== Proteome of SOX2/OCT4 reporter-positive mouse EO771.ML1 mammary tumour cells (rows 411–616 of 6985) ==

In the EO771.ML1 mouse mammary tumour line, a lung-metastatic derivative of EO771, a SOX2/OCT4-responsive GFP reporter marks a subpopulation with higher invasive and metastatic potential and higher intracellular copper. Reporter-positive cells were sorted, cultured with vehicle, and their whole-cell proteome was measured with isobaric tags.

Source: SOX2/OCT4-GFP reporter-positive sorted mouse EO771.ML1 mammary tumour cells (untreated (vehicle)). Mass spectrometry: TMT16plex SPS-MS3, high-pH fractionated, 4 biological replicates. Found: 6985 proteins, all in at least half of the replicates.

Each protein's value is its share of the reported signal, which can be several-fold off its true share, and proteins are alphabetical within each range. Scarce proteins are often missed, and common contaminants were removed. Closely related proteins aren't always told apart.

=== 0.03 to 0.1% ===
ATP-binding cassette sub-family E member 1 (Abce1); Long-chain-fatty-acid--CoA ligase 4 (Acsl4); Uncharacterized protein (Actr3); Double-stranded RNA-specific adenosine deaminase (Adar); Activity-dependent neuroprotector homeobox protein (Adnp); Adenylosuccinate lyase (Adsl); Activator of 90 kDa heat shock protein ATPase homolog 1 (Ahsa1); Delta-1-pyrroline-5-carboxylate synthase (Aldh18a1); Aldehyde dehydrogenase 2, mitochondrial, isoform CRA_b (Aldh2); AP-1 complex subunit gamma (Ap1g1); AP-2 complex subunit alpha-1 (Ap2a1); AP-3 complex subunit delta-1 (Ap3d1); Uncharacterized protein (Api5); Adenine phosphoribosyltransferase (Aprt); Brefeldin A-inhibited guanine nucleotide-exchange protein 2 (Arfgef2); Rho guanine nucleotide exchange factor 2 (Arhgef2); Actin-related protein 2/3 complex subunit 2 (Arpc2); Aspartyl/asparaginyl beta-hydroxylase (Asph); Argininosuccinate synthase (Ass1); ATP synthase subunit gamma (Atp5c1); Ataxin-10 (Atxn10); Brain-specific angiogenesis inhibitor 1-associated protein 2 (Baiap2); Tyrosine-protein kinase BAZ1B (Baz1b); Helicase with zinc finger domain 2 (BC006779); Bromodomain PHD finger transcription factor (Bptf); Basic leucine zipper and W2 domain-containing protein 1 (Bzw1).
Complement component 1 Q subcomponent-binding protein, mitochondrial (C1qbp); Calcyclin-binding protein (Cacybp); Calumenin, isoform CRA_a (Calu); Cullin-associated NEDD8-dissociated protein 2 (Cand2); Calpain-1 catalytic subunit (Capn1); Calpain-2 catalytic subunit (Capn2); Caveolae-associated protein 1 (Cavin1); Caveolae-associated protein 2 (Cavin2); Cell division cycle and apoptosis regulator protein 1 (Ccar1); Cell cycle and apoptosis regulator protein 2 (Ccar2); CD44 antigen (Cd44); CCAAT/enhancer-binding protein zeta (Cebpz); Citron Rho-interacting kinase (Cit); Cytoskeleton-associated protein 4 (Ckap4); Cordon-bleu protein-like 1 (Cobll1); COP9 signalosome complex subunit 3 (Cops3); Cleavage and polyadenylation specificity factor subunit 1 (Cpsf1); Dihydropyrimidinase-related protein 1 (Crmp1); Src substrate cortactin (Cttn); Cullin-1 (Cul1); MKIAA4106 protein (Cul2); Cullin-3 (Cul3); Cullin-4B (Cul4b); Cullin-5 (Cul5); Cytoplasmic FMR1-interacting protein 1 (Cyfip1); DEAD (Asp-Glu-Ala-Asp) box polypeptide 23 (Ddx23).
ATP-dependent RNA helicase DDX24 (Ddx24); RNA helicase (Ddx39); Ddx58 protein (Ddx58); ATP-dependent RNA helicase DHX29 (Dhx29); Death-inducer obliterator 1 (Dido1); DnaJ homolog subfamily A member 2 (Dnaja2); Uncharacterized protein (Dnajc7); Uncharacterized protein (Dnm1l); Deoxynucleotidyltransferase terminal-interacting protein 2 (Dnttip2); Eukaryotic translation initiation factor 3 subunit C (Eif3c); Eukaryotic translation initiation factor 3 subunit E (Eif3e); Eukaryotic translation initiation factor 3 subunit I (Eif3i); Eukaryotic translation initiation factor 4, gamma 2 (Eif4g2); Eukaryotic translation initiation factor 5 (Eif5); Band 4.1-like protein 1 (Epb4.1l1); Band 4.1-like protein 2 (Epb41l2); Epidermal growth factor receptor substrate 15-like 1 (Eps15l1); ELKS/Rab6-interacting/CAST family member 1 (Erc1); eRF1_1 domain-containing protein (Etf1); B5 domain-containing protein (Farsb); Peptidyl-prolyl cis-trans isomerase FKBP5 (Fkbp5); RNA-binding protein FXR1 (Fxr1); Glucose-6-phosphate 1-dehydrogenase (G6pdx); GTPase-activating protein and VPS9 domain-containing protein 1 (Gapvd1); Trifunctional purine biosynthetic protein adenosine-3 (Gart); Glutamate dehydrogenase 1, mitochondrial (Glud1).
Guanine nucleotide-binding protein-like 3 (Gnl3); Golgin subfamily A member 2 (Golga2); Golgin subfamily A member 3 (Golga3); GTP-binding protein 4 (Gtpbp4); HEAT repeat-containing protein 3 (Heatr3); Heterogeneous nuclear ribonucleoprotein H (Hnrnph1); Integrator complex subunit 1 (Ints1); Interferon regulatory factor 2-binding protein 2 (Irf2bp2); Integrin beta-1 (Itgb1); Inositol 1,4,5-trisphosphate-gated calcium channel ITPR3 (Itpr3); Kinesin-like protein KIF11 (Kif11); Kinesin-like protein KIF23 (Kif23); Laminin subunit alpha-5 (Lama5); Leukotriene A-4 hydrolase (Lta4h); Methionine--tRNA ligase, cytoplasmic (Mars1); MCG121979, isoform CRA_c (Matr3); DNA replication licensing factor MCM7 (Mcm7); Lactadherin (Mfge8); MICAL-like protein 2 (Micall2); AAA_12 domain-containing protein (Mov10); Exosome RNA helicase MTR4 (Mtrex); Unconventional myosin-Va (Myo5a); Unconventional myosin-IXb (Myo9b); RNA cytidine acetyltransferase (Nat10); Non-SMC condensin I complex, subunit G (Ncapg); Ribosome quality control complex subunit NEMF (Nemf).
Nipped-B-like protein (Nipbl); Neurolysin, mitochondrial (Nln); Neuropilin-2 (Nrp2); Nuclear pore complex protein Nup107 (Nup107); Uncharacterized protein (Nup155); Nuclear pore complex protein Nup214 (Nup214); Nuclear valosin-containing protein-like (Nvl); Opioid growth factor receptor (Ogfr); Polyadenylate-binding protein (Pabpc4); Bifunctional phosphoribosylaminoimidazole carboxylase/phosphoribosylaminoimidazole succinocarboxamide synthetase (Paics); Protein PALS2 (Pals2); Parkinson disease protein 7 homolog (Park7); Protein polybromo-1 (Pbrm1); Pyruvate carboxylase (Pcx); Pdcd6ip protein (Pdcd6ip); Protein disulfide-isomerase A6 (Pdia6); MCG129810, isoform CRA_c (Pdxdc1); Pgm2 protein (Pgm2); PHD finger protein 3 (Phf3); Presequence protease, mitochondrial (Pitrm1); 1-phosphatidylinositol 4,5-bisphosphate phosphodiesterase beta-3 (Plcb3); Plastin-3 (Pls3); Pinin (Pnn); Protein phosphatase 1G (Ppm1g); Serine/threonine-protein phosphatase PP1-alpha catalytic subunit (Ppp1ca); Protein phosphatase 1 regulatory subunit 12A (Ppp1r12a).
Protein arginine N-methyltransferase 1 (Prmt1); Protein PRRC2A (Prrc2a); Protein PRRC2B (Prrc2b); AAA domain-containing protein (Psmc5); MCG19050, isoform CRA_d (Psmd11); Poly(U)-binding-splicing factor PUF60 (Puf60); Rab3 GTPase-activating protein non-catalytic subunit (Rab3gap2); Rab GTPase-activating protein 1 (Rabgap1); Ankycorbin (Rai14); Rap1 GTPase-GDP dissociation stimulator 1 (Rap1gds1); E3 ubiquitin-protein ligase RBBP6 (Rbbp6); RNA-binding protein 14 (Rbm14); Protein RCC2 (Rcc2); Radixin (Rdx); Large ribosomal subunit protein uL13 (Rpl13a); 60S ribosomal protein L18a (Rpl18a); Rpl23a protein (Rpl23a); Large ribosomal subunit protein eL32 (Rpl32); Ribosomal protein L5 (Rpl5); Large ribosomal subunit protein uL30 (Rpl7); 60S ribosomal protein L7a (Rpl7a); Small ribosomal subunit protein eS10 (Rps10); Uncharacterized protein (Rps17); 40S ribosomal protein S6 (Rps6-ps4); Reticulon-4 (Rtn4); RuvB-like helicase (Ruvbl1).
Deoxynucleoside triphosphate triphosphohydrolase SAMHD1 (Samhd1); Succinate dehydrogenase [ubiquinone] flavoprotein subunit, mitochondrial (Sdha); SEC24 related gene family, member C (S. cerevisiae), isoform CRA_a (Sec24c); Septin-11 (Septin11); Septin-7 (Septin7); Septin-9 (Septin9); Splicing factor 3A subunit 3 (Sf3a3); SWI/SNF-related matrix-associated actin-dependent regulator of chromatin subfamily A member 4 (Smarca4); SWI/SNF complex subunit SMARCC1 (Smarcc1); Serine/threonine-protein kinase SMG1 (Smg1); Small nuclear ribonucleoprotein 70 (U1) (Snrnp70); Protein SON (Son); JNK-interacting leucine zipper protein long form (Spag9); Spermidine synthase (Srm); Signal recognition particle subunit SRP72 (Srp72); Serrate RNA effector molecule homolog (Srrt); Serine/threonine kinase receptor associated protein (Strap); Succinate--CoA ligase [ADP-forming] subunit beta, mitochondrial (Sucla2); Succinate--CoA ligase [ADP/GDP-forming] subunit alpha, mitochondrial (Suclg1); Succinate--CoA ligase [GDP-forming] subunit beta, mitochondrial (Suclg2); Protein SGT1 homolog (Sugt1); Transcription elongation factor SPT5 (Supt5h); Transgelin-2 (Tagln2); Tax1-binding protein 1 homolog (Tax1bp1); Transmembrane protein 214 (Tmem214); Transportin-3 (Tnpo3).
DNA topoisomerase 2-beta (Top2b); Tpm3 protein (Tpm3); Targeting protein for Xklp2 (Tpx2); E3 ubiquitin-protein ligase TRIP12 (Trip12); Tubulin beta-5 chain (Tubb5); Thioredoxin (Txn); Uveal autoantigen with coiled-coil domains and ankyrin repeats (Uaca); Ubiquitin-like modifier-activating enzyme 6 (Uba6); Nucleolar transcription factor 1 (Ubtf); Regulator of nonsense transcripts 1 (Upf1); Nucleolar pre-ribosomal-associated protein 1 (Urb1); General vesicular transport factor p115 (Uso1); Ubiquitin carboxyl-terminal hydrolase 15 (Usp15); Ubiquitin carboxyl-terminal hydrolase 47 (Usp47); Ubiquitin carboxyl-terminal hydrolase (Usp5); Voltage-dependent anion-selective channel protein 3 (Vdac3); von Willebrand factor A domain-containing protein 5A (Vwa5a); Wapal protein (Wapal); WASH complex subunit 4 (Washc4); WD repeat and HMG-box DNA-binding protein 1 (Wdhd1); WD repeat-containing protein 43 (Wdr43); Exportin-7 (Xpo7); 5'-3' exoribonuclease 2 (Xrn2); Zinc finger protein 638 (Zfml).